Homo sapiens Holliday junction recognition protein (HJURP) [Q8NCD3]

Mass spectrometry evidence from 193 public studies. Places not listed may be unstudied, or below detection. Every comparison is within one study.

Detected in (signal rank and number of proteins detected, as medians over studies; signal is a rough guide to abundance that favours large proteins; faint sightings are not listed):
* pelvis bone marrow	rank 210 of 5500 (1 study)
* pelvis	rank 430 of 5400 (1 study)
* T-ALL cells	rank 2300 of 7500 (1 study)
* 1321N1 cells	rank 3000 of 11000 (1 study)
* 22Rv1 cells	rank 2600 of 6100 (2 studies, 740 to 4400)
* MD55A3 cells	rank 2900 of 7700 (1 study)
* KM12 cells	rank 2200 of 4300 (1 study)
* D283 Med cells	rank 3400 of 9600 (1 study)
* HCCLM3 cells	rank 2800 of 5800 (1 study)
* LPS141 cells	rank 3000 of 6600 (1 study)
* HT-29 cells	rank 3100 of 7100 (2 studies, 2400 to 3800)
* Huh7 cells (Homo sapiens with Severe acute respiratory syndrome coronavirus 2)	rank 2400 of 4200 (1 study)
* KBM-7 cells	rank 3200 of 7500 (1 study)
* SK-MEL-28 cells	rank 3900 of 11000 (1 study)
* iPSC-derived midbrain progenitor cells	rank 3100 of 6700 (1 study)
* OCI-Ly1 cells	rank 3500 of 7900 (1 study)
* MDA-MB-468 cells	rank 3800 of 8800 (2 studies, 3500 to 4100)
* HAP1 cells	rank 3500 of 7200 (7 studies, 2500 to 4400)
* Flp-In T-REx 293 cells	rank 3800 of 8300 (1 study)
* ovarian clear cell carcinoma cells	rank 3300 of 6100 (1 study)
* NALM-6 cells	rank 3800 of 8100 (1 study)
* SH-SY5Y cells	rank 3900 of 8400 (3 studies, 3800 to 4400)
* SK-MEL-2 cells	rank 3500 of 6600 (1 study)
* PANC-1 cells	rank 3700 of 7200 (4 studies, 3400 to 4300)
* AC16 cells (Homo sapiens with Severe acute respiratory syndrome coronavirus 2)	rank 2900 of 4400 (1 study)
* JJN-3 cells	rank 4000 of 8400 (1 study)
* HEK293T cells	rank 3700 of 7300 (6 studies, 3300 to 5600)
* MelJuSo cells	rank 3600 of 6700 (1 study)
* RC-K8 cells	rank 3900 of 7800 (1 study)
* PC-3 cells	rank 3900 of 7700 (2 studies, 1800 to 6000)
* KM12L4a cells	rank 3300 of 5600 (1 study)
* SNU-C5 cells	rank 4000 of 8000 (1 study)
* K562 cells	rank 3900 of 7700 (5 studies, 2400 to 4800)
* NCI-H929 cells	rank 4100 of 8500 (1 study)
* SU.86.86 cells	rank 4000 of 7900 (1 study)
* MIA PaCa-2 cells	rank 3600 of 6100 (5 studies, 2000 to 4400)
* SNU-C5 cells (Homo sapiens with Escherichia coli)	rank 4400 of 9100 (1 study)
* K029A cells	rank 3700 of 6600 (1 study)
* Merkel cell carcinoma xenograft tumor (Homo sapiens with Mus musculus)	rank 4800 of 11000 (1 study)
* HCT116 cells	rank 4300 of 8300 (7 studies, 3500 to 5200)
* BLM cells	rank 4200 of 7700 (1 study)
* CD4+ CAR-T cells	rank 3500 of 5100 (1 study)
* HMC3 cells	rank 4400 of 8100 (2 studies, 4200 to 4500)
* A375 cells	rank 4300 of 8000 (3 studies, 3500 to 5200)
* OVCAR-8 cells	rank 4000 of 6600 (1 study)
* colorectal tumor	rank 4900 of 10000 (1 study)
* lymphoma cell lines	rank 4700 of 9100 (1 study)
* Ewing sarcoma cells	rank 4200 of 7300 (1 study)
* SW480 cells	rank 4300 of 7700 (4 studies, 3600 to 5200)
* Jurkat cells	rank 4300 of 7500 (8 studies, middle half 3400 to 5100)
* MEL202 R625G-DEG cells	rank 4500 of 7900 (1 study)
* HUVEC-CS cells	rank 3900 of 5900 (1 study)
* Ramos cells	rank 4200 of 6800 (1 study)
* CD4+ T cells	rank 4400 of 7700 (1 study)
* U937 cells	rank 4400 of 7300 (1 study)
* RKO cells	rank 4300 of 7000 (1 study)
* embryoid bodies	rank 4400 of 7200 (1 study)
* BT-20 cells	rank 4700 of 8100 (1 study)
* LM2 cells	rank 4500 of 7400 (1 study)
* A549 cells (Homo sapiens with Influenza A virus)	rank 5000 of 8800 (2 studies, 4000 to 6000)
* HPAC cells	rank 4200 of 6100 (1 study)
* LS180 cells	rank 5600 of 11000 (1 study)
* HT-1080 cells	rank 5000 of 8500 (2 studies, 4800 to 5200)
* MOLT-4 cells	rank 4200 of 6100 (1 study)
* U2OS cells	rank 4900 of 8000 (5 studies, 3400 to 6500)
* trophectoderm-like cells	rank 5100 of 8600 (1 study)
* U1 cells (Homo sapiens with Human immunodeficiency virus 1)	rank 4400 of 6400 (1 study)
* A549 cells	rank 4900 of 8000 (6 studies, 4200 to 6000)
* SaOS-2 cells	rank 4600 of 7000 (1 study)
* AsPC-1 cells	rank 4500 of 6700 (1 study)
* LP-1 cells	rank 5000 of 8100 (1 study)
* SEM cells	rank 5000 of 8100 (1 study)
* Huh7 cells	rank 5600 of 9800 (3 studies, 2300 to 5700)
* COR-L24 cells	rank 5200 of 8500 (1 study)
* DLD-1 cells	rank 5600 of 9300 (2 studies, 5200 to 5900)
* VCaP cells	rank 4900 of 7100 (1 study)
* MM.1S cells	rank 5100 of 7600 (2 studies, 4700 to 5500)
* DAOY cells	rank 4900 of 7000 (1 study)
* HEK293 cells	rank 5600 of 9200 (3 studies, 5600 to 6100)
* cultured cancer cells	rank 5400 of 8300 (1 study)
* induced pluripotent stem cells	rank 5100 of 7700 (3 studies, 4600 to 5400)
* NCI-H2030 cells	rank 5200 of 7900 (1 study)
* OV81.2 cells	rank 5000 of 7200 (1 study)
* LNCaP cells	rank 5600 of 8800 (1 study)
* NCI-H660 cells	rank 5900 of 9500 (1 study)
* HepG2 cells	rank 5600 of 8200 (1 study)
* MAST109 cells	rank 5700 of 8700 (1 study)
* MDA-MB-231 cells	rank 5900 of 9300 (5 studies, 3200 to 6700)
* OPM-2 cells	rank 5600 of 8100 (1 study)
* prostate cancer cells	rank 6200 of 9600 (1 study)
* KCNR cells	rank 6000 of 8700 (1 study)
* iPSC-derived cardiomyocytes	rank 7400 of 11000 (1 study)

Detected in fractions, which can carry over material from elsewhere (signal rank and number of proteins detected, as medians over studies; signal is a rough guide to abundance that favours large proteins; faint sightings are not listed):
* H1299 cells, nuclear inclusions	rank 940 of 3300 (1 study)
* IMR-90 cells, insoluble fraction	rank 1700 of 7300 (1 study)

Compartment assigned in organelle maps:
* nucleus	U2OS cells, NCI-H1568 cells, NCI-H1975 cells, NCI-H2009 cells, NCI-H727 cells

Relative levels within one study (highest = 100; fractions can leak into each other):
* HCC1569 cells 100, HCC1187 cells 72, BT-549 cells 72, HCC1954 cells 71, down to SK-BR-3 cells 35
* MDA-MB-157 cells 100, CAL-51 cells 93, SUM149PT cells 85, BT-20 cells 82, down to T47D cells 47
* MDA-MB-468 cells 100, BT-549 cells 74, HCC1937 cells 69, HCC1599 cells 66, down to SUM185PE cells 43
* SU.86.86 cells 100, COR-L24 cells 60, TT cells 3, KYSE-270 cells 2
* fractions of HEK293T cells: microsomes 100, REEP5-positive ER membrane vesicles 85, whole 40
* fractions of HEK293T cells: microsomes 100, SEC61b-positive ER membrane vesicles 68, whole 47

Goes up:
* human A375 melanoma cells | CR-1-31-B (10 nM, 36 h) vs DMSO | 2.1x (n=4)
* human acute myeloid leukaemia cells | TGS1 knockdown vs control shRNA | 1.5x (n=3)
* primary B cells isolated from human peripheral blood and cultured | EBV infection (4 days) vs uninfected | 3x (n=3)
* primary B cells isolated from human peripheral blood and cultured | EBV infection (7 days) vs uninfected | 3.1x (n=3)
* primary B cells isolated from human peripheral blood and cultured | EBV infection (14 days) vs uninfected | 3.1x (n=3)
* primary B cells isolated from human peripheral blood and cultured | EBV infection (28 days) vs uninfected | 3x (n=3)
* human HEK293 cells | COX6B1 knockout vs wild type | 2x (n=3)
* human HEK293 cells | ATP5F1B knockout vs wild type | 1.8x (n=3)
* human HEK293T cells | HBO1 overexpression vs empty vector | quantified only in HBO1 overexpression (n=3)
* human HEK293T cells | chronic heat stress 39 °C for 1 day vs 37 °C, wild type | 1.6x (n=3)
* human HEK293T cells | cPDS vs untreated | 1.6x (n=5)
* human HEK293T cells | MLN4924 vs DMSO in cysteine-free medium | 1.7x (n=4)
* human HL-60 acute myeloid leukemia cells | venetoclax-azacitidine resistant subline vs parental | 2.1x (n=4)
* human HT-1080 cells | NCGC-6782 (1 µM, 24 h) vs DMSO | 1.6x (n=4)
* human hTERT-RPE-1 cells synchronised with palbociclib | 6 h (S phase) vs 0 h after release from palbociclib arrest | 2x (n=2)
* human hTERT-RPE-1 cells synchronised with palbociclib | 10 h (G2) vs 0 h after release from palbociclib arrest | 2.4x (n=2)
* human hTERT-RPE-1 cells synchronised with palbociclib | 15 h (M/early G1) vs 0 h after release from palbociclib arrest | 4.3x (n=2)
* human IMR90 lung fibroblasts | 8 uM Bortezomib (4 h) vs untreated, proliferative cells | 1.6x (n=4)
* human induced pluripotent stem cells differentiated into keratinocytes in culture | passage 0 vs day 17 of differentiation | 2.1x (n=5)
* human NGN3-inducible iPSC-derived neurons (NGN3m line) differentiated in culture | day 1 vs day 0 of doxycycline-induced NGN3 differentiation | 2.7x (n=3)
* human NGN3-inducible iPSC-derived neurons (NGN3m line) differentiated in culture | day 3 vs day 0 of doxycycline-induced NGN3 differentiation | 3.5x (n=3)
* human K029A melanoma cells | pitavastatin plus GGPP vs pitavastatin alone, in BRAF-inhibitor resistant cells | 1.5x (n=3)
* early-stage non-small cell lung cancer tumours | squamous cell carcinoma vs adenocarcinoma | 1.4x (n=32)
* early-stage non-small cell lung cancer tumours | large cell carcinoma vs adenocarcinoma | 1.6x (n=22)
* early-stage non-small cell lung cancer tumours | large cell neuroendocrine carcinoma vs adenocarcinoma | 2.3x (n=10)
* human MEL202 uveal melanoma cells with SF3B1 R625G mutation | talazoparib (50 nM, 48 h) vs DMSO | 2.1x (n=3)
* human MEL202 R625G-DEG (SF3B1 revertant, degron knock-in) uveal melanoma cells | talazoparib (50 nM, 48 h) vs DMSO | 1.4x (n=2)
* human PaTu-8902 pancreatic cancer cells | 5 uM brequinar (7 days) vs DMSO | 1.7x (n=3)
* human PSN1 pancreatic cancer cells | JNJ-64619178 plus indisulam (96 h) vs DMSO | 1.7x (n=8)
* human SK-N-BE2 neuroblastoma cells expressing Cas9 | MPP8 knockout vs non-targeting control | 1.5x (n=3)
* human U251 glioblastoma cells under continuous temozolomide treatment | temozolomide for 6 days vs untreated | 1.9x (n=5)
* chromatin fraction of human U2OS cells | H2O2 (20 min) vs untreated | 1.6x (n=4)

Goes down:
* human 1BR3-hTERT immortalized fibroblasts | 6 Gy irradiation (48 h) vs untreated, in PBRM1 knockout cells | 2.5x (n=2)
* human A375 melanoma cells | vemurafenib (24 h) vs untreated | 1.5x (n=3)
* human A431 epidermoid carcinoma cells | gefitinib (48 h) vs untreated, both with control siRNA | 1.4x (n=3)
* human A549 lung epithelial cells | A. baumannii outer membrane vesicles (100 μg/ml, 3 h) vs PBS | 1.6x (n=5)
* human A549-ACE2 cells | SARS-CoV-2 infection (24 h) vs uninfected | 1.4x (n=2)
* differentiated polarized monolayers of human ARPE-19 cells | LPS (24 h) vs untreated | 1.6x (n=3)
* 10-week cortical organoids differentiated from human induced pluripotent stem cells vs human induced pluripotent stem cells (UCLiOO017-A-1 line) | cortical organoids (IDMA medium) vs undifferentiated iPSCs | quantified only in iPSC (n=3)
* patient-derived GNS166 glioma stem cells cultured as adherent neural stem cell cultures | 5 µM FRB44 vs untreated | quantified only in Control (n=4)
* patient-derived GNS166 glioma stem cells cultured as adherent neural stem cell cultures | 5 µM FRB56 vs untreated | 2.6x (n=4)
* human H460 lung cancer cells | TM9SF2 knockdown vs non-targeting shRNA control | 1.5x (n=3)
* human HCC827 lung adenocarcinoma cells | gefitinib-resistant HCC827/GR vs parental HCC827 | quantified only in HCC827 parental (n=3)
* human HCCLM3 hepatocellular carcinoma cells | TGFB1 (10 ng/mL, 48 h) vs untreated | quantified only in untreated (n=3)
* human HCT116 cells | indisulam (24 h) vs DMSO | 2x (n=6)
* human HEK293 cells | BI03058451 (1 µM, 24 h) vs DMSO | 1.3x (n=3)
* human HEK293 cells | cycloheximide (100 µg/ml, 24 h) vs DMSO | 1.4x (n=3)
* human HEK293 cells | CC-885 (1 µM, 24 h) vs DMSO | 1.3x (n=3)
* human HEK293T cells | cysteine-free medium vs complete medium (24 h) | 2.1x (n=4)
* human HepG2 hepatoma cells | acetaminophen vs DMSO vehicle | 1.8x (n=3)
* human Hs578T breast cancer cells | CD44 siRNA knockdown vs control | 2x (n=3)
* human HT-1080 fibrosarcoma cells | RSL3 vs vehicle (DMSO) | 1.4x (n=3)
* human HT29 colorectal cancer cells | PHD2 and GSTP1 double knockout vs control | 1.8x (n=3)
* NP-40-insoluble fraction of human IMR90 lung fibroblasts | replicative senescent vs proliferative, both ATP-supplemented | 1.9x (n=4)
* proliferative early-passage human IMR90 lung fibroblasts | Inflachromene (5 days) vs untreated | quantified only in untreated (n=3)
* proliferative early-passage human IMR90 lung fibroblasts | serum starvation (0.01% FBS, 1 day) vs complete medium | quantified only in untreated (n=3)
* H9 human embryonic stem cells differentiating into induced neurons by NGN2 induction | day 4 vs day 0 of neuronal differentiation | 2.4x (n=2)
* H9 human embryonic stem cells differentiating into induced neurons by NGN2 induction | day 6 vs day 0 of neuronal differentiation | 2.1x (n=2)
* H9 human embryonic stem cells differentiating into induced neurons by NGN2 induction | day 8 vs day 0 of neuronal differentiation | 2.9x (n=2)
* H9 human embryonic stem cells differentiating into induced neurons by NGN2 induction | day 10 vs day 0 of neuronal differentiation | 2.6x (n=2)
* H9 human embryonic stem cells differentiating into induced neurons by NGN2 induction | day 12 vs day 0 of neuronal differentiation | 3.1x (n=2)
* human iPSC-derived cells carrying doxycycline-inducible NGN2, cultured feeder-free | day 7 of neuronal induction vs undifferentiated iPSCs | quantified only in iPSC (n=3)
* human iPSC-derived cells carrying doxycycline-inducible NGN2, cultured feeder-free | day 14 of neuronal induction vs undifferentiated iPSCs | quantified only in iPSC (n=3)
* human iPSC-derived endothelial cells vs human induced pluripotent stem cells | iPSC-derived endothelial cells (day 21) vs undifferentiated iPSCs | quantified only in iPSC (n=3)
* human induced pluripotent stem cells differentiated into keratinocytes in culture | day 17 of differentiation vs day 0 | 4.6x (n=5)
* human KOLF2.1J iPSCs differentiated into neurons in culture | day 7 of neuronal differentiation vs undifferentiated iPSCs | 8.4x (n=5)
* human KOLF2.1J iPSCs differentiated into neurons in culture | day 10 of neuronal differentiation vs undifferentiated iPSCs | quantified only in day 0 (n=5)
* human KOLF2.1J iPSCs differentiated into neurons in culture | day 21 of neuronal differentiation vs undifferentiated iPSCs | quantified only in day 0 (n=5)
* human JeKo-1 mantle cell lymphoma cells with CRISPR activation | CTL019 CAR-T cells (3 days) vs no CAR-T cells, non-targeting control | 2.2x (n=3)
* human K029A melanoma cells | pitavastatin (24 h) vs DMSO, in BRAF-inhibitor resistant cells | 1.5x (n=3)
* immortalized human KM155C25 skeletal muscle satellite cells | differentiation day 1 (24 h) vs proliferating myoblasts (day -1) | 1.9x (n=3)
* human LNCaP cells grown in charcoal-stripped serum medium | 10 nM R1881 vs ethanol vehicle | quantified only in vehicle (n=3)
* human LNCaP cells | compound T (48 h) vs DMSO | 2.8x (n=3)
* human MCF7 breast cancer cells | STARD7 shRNA knockdown vs control shRNA | 3.3x (n=3)
* human MDA-MB-231 breast cancer cells | CD44 siRNA knockdown vs control | 1.5x (n=3)
* human MDA-MB-231 breast cancer cells | palbociclib (7 days) vs DMSO, in serum-containing medium | 1.9x (n=2)
* human MDA-MB-231 breast cancer cells | palbociclib (7 days) vs DMSO, serum-free medium for the last 24 h | 2.1x (n=3)
* Mel-167 circulating melanoma tumor cell line with doxycycline-inducible CTTN shRNA | doxycycline-induced CTTN knockdown vs uninduced | 5.5x (n=3)
* human MM.1S multiple myeloma cells | palbociclib (24 h) vs DMSO | 2.1x (n=2)
* human MM.1S multiple myeloma cells | E14 (1 µM, 18 h) vs DMSO | 1.7x (n=4)
* human NCI-H1944 lung adenocarcinoma cells | IFN-γ (48 h) vs no IFN-γ, both with PTP4A1 siRNA | 1.4x (n=3)
* human OMM2.5 uveal melanoma cells expressing Cas9 with a doxycycline-inducible CDS2 sgRNA | doxycycline-induced CDS2 knockout vs DMSO vehicle | 2.7x (n=3)
* human PANC-1 pancreatic cancer cells | RMC-7977 (24 h) vs DMSO | 2.4x (n=3)
* human PANC-1 pancreatic cancer cells | RMC-7977 (168 h) vs DMSO | 2.6x (n=3)
* human pancreatic ductal adenocarcinoma cells | sotorasib (3 days) vs DMSO | 1.6x (n=3)
* human pancreatic ductal adenocarcinoma cells | sotorasib (5 days) vs DMSO | 1.8x (n=3)
* human PC3 cells | compound T (48 h) vs DMSO | quantified only in PC3 DMSO (n=3)
* human SH-SY5Y neuroblastoma cells | differentiation for 10 days vs undifferentiated, wild type | 7x (n=3)
* human naive pluripotent stem cells differentiated in 2D culture toward trophectoderm | 2% DMSO vs N2B27 medium without DMSO | 2x
* human U2OS osteosarcoma cells | Nutlin-3a (24 h) vs DMSO, in parental cells | 5.5x (n=10)

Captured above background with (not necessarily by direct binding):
* streptavidin pull-downs of biotinylated proteins from human A549 cells expressing BRD9-TurboID vs streptavidin pull-downs of biotinylated proteins from human A549 cells expressing mCherry-TurboID | BRD9-TurboID vs mCherry-TurboID control | 7.6x (n=3)
* tagged-bait pull-downs from human Flp-In T-REx 293 cells | ADAR1 p110 wild-type bait vs GFP control bait, no interferon | quantified only in p110 WT untreated (n=3)
* tagged-bait pull-downs from human Flp-In T-REx 293 cells | ADAR1 p150 wild-type bait vs GFP control bait, no interferon | quantified only in p150 WT untreated (n=2)
* anti-GFP pull-downs from human HEK293T cells transiently expressing GFP-fusion proteins | GFP-TRIB3 pull-down vs GFP alone | quantified only in TRIB3 WT (n=3)
* anti-GFP pull-downs from human HEK293T cells transiently expressing GFP-fusion proteins | GFP-TRIB3 N-terminal deletion pull-down vs GFP alone | quantified only in TRIB3 dN (n=3)
* anti-GFP pull-downs from human HEK293T cells transiently expressing GFP-fusion proteins | GFP-TRIB3 C-terminal deletion pull-down vs GFP alone | quantified only in TRIB3 dC (n=3)
* anti-FLAG pull-downs from human HEK293T cells | FLAG-USP19 pull-down vs FLAG-MXRA8 pull-down | 2.7x (n=4)
* His6-tagged bait pull-downs on m-IMAC columns from human MCF-7 cell lysate | His6-Max pull-down vs His6-GFP control pull-down | 3.1x (n=3, technical repeats)
* anti-GFP pull-downs from human MDA-MB-231 breast cancer cells stably expressing GFP or GFP-PRICKLE1 | GFP-PRICKLE1 pull-down vs GFP alone | quantified only in GFP-PRICKLE1 (n=2)
* streptavidin pull-downs of biotinylated proteins from human RKO cells expressing TurboID-TRIM52 vs streptavidin pull-downs of biotinylated proteins from human RKO cells expressing TurboID-EGFP | TurboID-TRIM52 pull-down vs TurboID-EGFP pull-down, both untreated | 4x (n=3)
* streptavidin pull-downs of biotinylated proteins from human RKO cells expressing TurboID-TRIM52 vs streptavidin pull-downs of biotinylated proteins from human RKO cells expressing TurboID-EGFP | TurboID-TRIM52 pull-down vs TurboID-EGFP pull-down, both with epoxomicin | 4.5x (n=3)

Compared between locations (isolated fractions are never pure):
* human HEK293T cells expressing cleavable epitope-tagged REEP5 | microsomes vs cell lysate | 2.3x higher (n=3)
* human HEK293T cells expressing cleavable epitope-tagged SEC61b | microsomes vs cell lysate | 2.1x higher (n=3)
* Homo sapiens | HepG2 cells vs PH5CH hepatocytes | 7.3x lower (n=3)
* Homo sapiens | PC3 vs 22RV1 cells, both vehicle controls in full medium | 3.1x lower (n=2)

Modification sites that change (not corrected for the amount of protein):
* K354 acetylation (Q8NCD3): human HAP1 cells | MS-275 (3 µM, 6 h) vs untreated | 1.3x lower (n=3)
* K354 acetylation (Q8NCD3): human HAP1 cells | HDAC3 knockout with catalytically inactive HDAC3 vs wild type | 1.9x higher (n=3)
* K590 acetylation (Q8NCD3): human HAP1 cells | HDAC3 knockout with catalytically inactive HDAC3 vs wild type | 1.6x higher (n=3)
* K626 acetylation (Q8NCD3): human HAP1 cells | HDAC3 knockout with catalytically inactive HDAC3 vs wild type | 1.8x higher (n=3)
* K681 acetylation (Q8NCD3): human HAP1 cells | MS-275 (3 µM, 24 h) vs untreated | 2x higher (n=3)
* K681 acetylation (Q8NCD3): human HAP1 cells | HDAC3 knockout with catalytically inactive HDAC3 vs wild type | 2x higher (n=3)
* K681 acetylation (Q8NCD3): human JJN3 multiple myeloma cells | KANSL2 knockout vs wild type | 1.4x lower (n=4)
* S128 phosphorylation (Q8NCD3): human DLD-1 cells | 10% serum (10 min) vs untreated | 15x higher (n=4)
* S185 phosphorylation (Q8NCD3): human BT-474 cells | 10% serum (10 min) vs untreated | 2.9x lower (n=4)
* S185 phosphorylation (Q8NCD3): human MIA PaCa-2 pancreatic cancer cells | MRTX1257 (24 h) vs DMSO | 1.4x lower (n=4)
* S185 phosphorylation (Q8NCD3): human SW-480 colorectal adenocarcinoma cells | LB-100 (4 µM, 12 h) vs untreated | 1.6x higher (n=4)
* S201 phosphorylation (Q8NCD3): human OVCAR-8 ovarian cancer cells | brigatinib (2.5 µM, 24 h) vs untreated | 1.6x higher (n=3)
* S210 phosphorylation (Q8NCD3): human SW-480 colorectal adenocarcinoma cells | LB-100 (4 µM, 12 h) vs untreated | 2.5x lower (n=4)
* S211 phosphorylation (Q8NCD3): human BL-2 Burkitt lymphoma cells | 30 min anti-IgM stimulation vs unstimulated, both with DMSO solvent | 2.1x higher (n=2)
* S211 phosphorylation (Q8NCD3): human SW-480 colorectal adenocarcinoma cells | LB-100 (4 µM, 12 h) vs untreated | 2.4x lower (n=4)
* S347 phosphorylation (Q8NCD3): human BL-2 Burkitt lymphoma cells | 30 min anti-IgM stimulation vs unstimulated, both with DMSO solvent | 1.4x higher (n=2)
* S347 phosphorylation (Q8NCD3): human PANC-1 pancreatic carcinoma cells | vvDD-IL2 vaccinia virus infection vs mock | 1.8x lower (n=4)
* S412 phosphorylation (Q8NCD3): human PANC-1 pancreatic carcinoma cells | vvDD-IL2 vaccinia virus infection vs mock | 2.2x lower (n=4)
* S412 phosphorylation (Q8NCD3): human retinal pigment epithelial cells | USP7 inhibitor (2 h) vs untreated | 1.9x lower (n=3)
* S412 phosphorylation (Q8NCD3): human retinal pigment epithelial cells | USP7 inhibitor (4 h) vs untreated | 1.8x lower (n=2)
* S412 phosphorylation (Q8NCD3): human retinal pigment epithelial cells | okadaic acid vs untreated | 1.6x lower (n=3)
* S412 phosphorylation (Q8NCD3): human RPE1 epithelial cells | DYRK1B-SFB overexpression (doxycycline, 36 h) vs DYRK1B control line | 2.5x lower (n=2)
* S412 phosphorylation (Q8NCD3): human RPE-1 retinal pigment epithelial cells | DYRK1A(WT)-SFB overexpression vs parental | 4.2x lower (n=4)
* S412 phosphorylation (Q8NCD3): human RPE-1 retinal pigment epithelial cells | kinase-dead DYRK1A(K188R)-SFB vs wild-type DYRK1A-SFB overexpression | 4.1x higher (n=4)
* S412 phosphorylation (Q8NCD3): human skin-derived mast cells cultured from skin | SCF (30 min) vs untreated | 1.6x lower (n=3)
* S412 phosphorylation (Q8NCD3): human skin-derived mast cells cultured from foreskin tissue | SCF (30 min) vs untreated | 1.6x lower (n=3)
* S412 phosphorylation (Q8NCD3): human pluripotent stem cells differentiating into cerebral organoids | 8 days vs 0 min of differentiation | 1.5x lower (n=4)
* S448 phosphorylation (Q8NCD3): human BL-2 Burkitt lymphoma cells | 30 min anti-IgM stimulation vs unstimulated, both with DMSO solvent | 1.4x lower (n=2)
* S448 phosphorylation (Q8NCD3): human NCI-H358 lung cancer cells | MRTX1257 (24 h) vs DMSO | 1.6x lower (n=4)
* S448 phosphorylation (Q8NCD3): human NCI-H358 lung cancer cells | MRTX1257 (72 h) vs DMSO | 1.5x lower (n=4)
* S448 phosphorylation (Q8NCD3): human SW837 colorectal cancer cells | MRTX1257 (24 h) vs DMSO | 1.3x lower (n=4)
* S448 phosphorylation (Q8NCD3): human SW837 colorectal cancer cells | MRTX1257 (72 h) vs DMSO | 1.9x lower (n=4)
* S448 phosphorylation (Q8NCD3): human U251 glioblastoma cells | 10 µM ALGERNON (72 h) vs untreated | 2x higher (n=4)
* S448 phosphorylation (Q8NCD3): human U2OS osteosarcoma cells | ionizing irradiation vs untreated, urea lysis | 1.9x lower (n=3)
* S473 phosphorylation (Q8NCD3): FACS-sorted erythroid cells from in vitro differentiation of human CD34+ hematopoietic stem and progenitor cells | orthochromatic stage vs polychromatophilic stage | 3.3x lower (n=4)
* S473 phosphorylation (Q8NCD3): human NCI-H358 lung cancer cells | MRTX1257 (24 h) vs DMSO | 1.4x lower (n=4)
* S473 phosphorylation (Q8NCD3): human HCT116 cells | Salmonella infection (30 min) vs uninfected | 1.6x lower (n=3)
* S473 phosphorylation (Q8NCD3): human MIA PaCa-2 pancreatic cancer cells | MRTX1257 (24 h) vs DMSO | 1.7x lower (n=4)
* S473 phosphorylation (Q8NCD3): human PANC-1 pancreatic carcinoma cells | vvDD-IL2 vaccinia virus infection vs mock | 1.7x lower (n=4)
* S473 phosphorylation (Q8NCD3): human retinal pigment epithelial cells | USP7 inhibitor (4 h) vs untreated | 1.5x higher (n=2)
* S473 phosphorylation (Q8NCD3): human RPE-1 retinal pigment epithelial cells | DYRK1A(WT)-SFB overexpression vs parental | 4.2x lower (n=4)
* S473 phosphorylation (Q8NCD3): human RPE-1 retinal pigment epithelial cells | kinase-dead DYRK1A(K188R)-SFB vs wild-type DYRK1A-SFB overexpression | 4x higher (n=4)
* S473 phosphorylation (Q8NCD3): human SW837 colorectal cancer cells | MRTX1257 (72 h) vs DMSO | 1.4x lower (n=4)
* S473 phosphorylation (Q8NCD3): human U251 glioblastoma cells | 10 µM ALGERNON (72 h) vs untreated | 2.5x higher (n=4)
* S486 phosphorylation (Q8NCD3): human DLD-1 cells | 10% serum (10 min) vs untreated | 2x higher (n=4)
* S486 phosphorylation (Q8NCD3): FACS-sorted erythroid cells from in vitro differentiation of human CD34+ hematopoietic stem and progenitor cells | orthochromatic stage vs polychromatophilic stage | 4.8x lower (n=4)
* S486 phosphorylation (Q8NCD3): human PANC-1 pancreatic carcinoma cells | vvDD-IL2 vaccinia virus infection vs mock | 2x lower (n=4)
* S486 phosphorylation (Q8NCD3): human RPE1 epithelial cells | DYRK1B-SFB overexpression (doxycycline, 36 h) vs DYRK1B control line | 5.6x lower (n=2)
* S486 phosphorylation (Q8NCD3): human RPE-1 retinal pigment epithelial cells | DYRK1A(WT)-SFB overexpression vs parental | 4.6x lower (n=4)
* S486 phosphorylation (Q8NCD3): human RPE-1 retinal pigment epithelial cells | kinase-dead DYRK1A(K188R)-SFB vs wild-type DYRK1A-SFB overexpression | 4.7x higher (n=4)
* S486 phosphorylation (Q8NCD3): human SW-480 colorectal adenocarcinoma cells | LB-100 (4 µM, 12 h) vs untreated | 2.6x higher (n=4)
* S496 phosphorylation (Q8NCD3): human PANC-1 pancreatic carcinoma cells | vvDD-IL2 vaccinia virus infection vs mock | 1.3x lower (n=4)
* S520 phosphorylation (Q8NCD3): human Jurkat T cells | activation for 6 h vs unstimulated | 1.8x lower (n=3)
* S520 phosphorylation (Q8NCD3): human Jurkat T cells | activation for 18 h vs unstimulated | 3.5x lower (n=3)
* S520 phosphorylation (Q8NCD3): human retinal pigment epithelial cells | okadaic acid vs untreated | 2x higher (n=3)
* S557 phosphorylation (Q8NCD3): human PANC-1 pancreatic carcinoma cells | vvDD-IL2 vaccinia virus infection vs mock | 1.4x lower (n=4)
* S595 phosphorylation (Q8NCD3): human BL-2 Burkitt lymphoma cells | 30 min anti-IgM stimulation vs unstimulated, both with DMSO solvent | 1.5x lower (n=2)
* S595 phosphorylation (Q8NCD3): human HaCaT cells | 10% serum (10 min) vs untreated | 2.5x lower (n=4)
* S595 phosphorylation (Q8NCD3): human ML-1 cells | 10% serum (10 min) vs untreated | 1.6x lower (n=4)
* S641 phosphorylation (Q8NCD3): human RPE-1 retinal pigment epithelial cells | DYRK1A(WT)-SFB overexpression vs parental | 4.3x lower (n=4)
* S641 phosphorylation (Q8NCD3): human RPE-1 retinal pigment epithelial cells | kinase-dead DYRK1A(K188R)-SFB vs wild-type DYRK1A-SFB overexpression | 4.1x higher (n=4)
* S642 phosphorylation (Q8NCD3): human BL-2 Burkitt lymphoma cells | 30 min anti-IgM stimulation vs unstimulated, both with DMSO solvent | 1.4x lower (n=2)
* S642 phosphorylation (Q8NCD3): human MIA PaCa-2 pancreatic cancer cells | MRTX1257 (24 h) vs DMSO | 1.9x lower (n=4)
* S642 phosphorylation (Q8NCD3): human PANC-1 pancreatic carcinoma cells | vvDD-IL2 vaccinia virus infection vs mock | 2.3x lower (n=4)
* S642 phosphorylation (Q8NCD3): human RPE1 epithelial cells | DYRK1B-SFB overexpression (doxycycline, 36 h) vs DYRK1B control line | 7.9x lower (n=2)
* S686 phosphorylation (Q8NCD3): human retinal pigment epithelial cells | okadaic acid vs untreated | 2x higher (n=3)
* S686 phosphorylation (Q8NCD3): human SW-480 colorectal adenocarcinoma cells | LB-100 (4 µM, 12 h) vs untreated | 5.2x higher (n=4)
* T482 phosphorylation (Q8NCD3): human PANC-1 pancreatic carcinoma cells | vvDD-IL2 vaccinia virus infection vs mock | 1.4x lower (n=4)